# Felis catus TUBA5 (Tubulin alpha chain)

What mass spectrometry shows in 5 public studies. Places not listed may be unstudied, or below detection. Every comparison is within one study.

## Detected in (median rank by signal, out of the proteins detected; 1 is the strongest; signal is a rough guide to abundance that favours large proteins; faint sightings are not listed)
• brain | no. 31 of 1300 (1 study)
• oocytes | no. 53 of 3200 (1 study)
• skeletal muscle | no. 550 of 2100 (1 study)
• blood serum | no. 800 of 1600 (1 study)
• renal medulla | no. 1300 of 2400 (1 study)
• renal cortex | no. 1400 of 2600 (1 study)